Danio rerio urb1 (Nucleolar pre-ribosomal-associated protein 1)

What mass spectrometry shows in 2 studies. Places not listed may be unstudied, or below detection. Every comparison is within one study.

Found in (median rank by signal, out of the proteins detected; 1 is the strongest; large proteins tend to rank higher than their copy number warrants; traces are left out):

* embryo | no. 2500 of 3800 (1 study)
* PAC2 cells | no. 4500 of 6400 (1 study)

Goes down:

* zebrafish PAC2 embryonic cell line cultured cells; day 28 (late stationary phase) vs day 4 (early exponential phase): 1.5× (n=3)